NCEH1, Neutral cholesterol ester hydrolase 1, Bos taurus

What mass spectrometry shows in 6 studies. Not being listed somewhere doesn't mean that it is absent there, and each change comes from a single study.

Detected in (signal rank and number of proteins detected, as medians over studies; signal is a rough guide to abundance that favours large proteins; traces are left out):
- arcuate nucleus | rank 870 of 4300 (1 study)
- anterior pituitary | rank 930 of 3800 (1 study)
- cerebral cortex | rank 720 of 1200 (1 study)
- kidney | rank 1600 of 5200 (1 study)
- testis | rank 2400 of 4400 (1 study)

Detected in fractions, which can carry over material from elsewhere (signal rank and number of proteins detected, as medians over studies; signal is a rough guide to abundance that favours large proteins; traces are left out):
- rod outer segments, membranes | rank 460 of 2900 (1 study)